# Probable enoyl-CoA hydratase, mitochondrial (5563904), Aedes aegypti

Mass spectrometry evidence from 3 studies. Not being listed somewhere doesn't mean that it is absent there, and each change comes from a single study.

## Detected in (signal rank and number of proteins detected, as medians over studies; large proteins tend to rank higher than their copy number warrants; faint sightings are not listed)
midgut — no. 250 of 2900 (1 study)
testis (Aedes aegypti with Wolbachia pipientis) — no. 330 of 2400 (1 study)
embryo (Aedes aegypti with Wolbachia pipientis) — no. 220 of 1000 (1 study)
Aag-2 cells (Aedes aegypti with Chikungunya virus) — no. 320 of 1300 (1 study)
Aag-2 cells — no. 370 of 1400 (1 study)